# FOXD1 (Forkhead box protein D1) in Homo sapiens

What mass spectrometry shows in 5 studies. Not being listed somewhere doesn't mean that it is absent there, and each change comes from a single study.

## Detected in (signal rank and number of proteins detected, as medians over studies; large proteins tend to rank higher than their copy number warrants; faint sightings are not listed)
IMR-90 cells  rank 4400 of 8500 (1 study)

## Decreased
chronic heat stress 39 °C for 4 days vs 37 °C, Hsp90α knockout [human HEK293T cells]: 1.6x (n=3)
narciclasine (24 h) vs DMSO [human HMC3 microglial cells]: 1.8x (n=3)
Inflachromene (5 days) vs untreated [proliferative early-passage human IMR90 lung fibroblasts]: quantified only in untreated (n=3)
DMAG-17 (3 days) vs untreated [proliferative early-passage human IMR90 lung fibroblasts]: 4.8x (n=3)
replicative senescent vs proliferative cells [human IMR90 lung fibroblasts]: 1.6x (n=4)
replicative senescence vs proliferative cells [human IMR90 lung fibroblasts]: 1.6x (n=4)
compound T (48 h) vs DMSO [human NCI-H660 cells]: 1.7x (n=3)

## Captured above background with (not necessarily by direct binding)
TurboID-FOXD1 pull-down vs TurboID alone [streptavidin pull-downs from human 293T cells expressing TurboID]: quantified only in FOXD1 bait (n=3)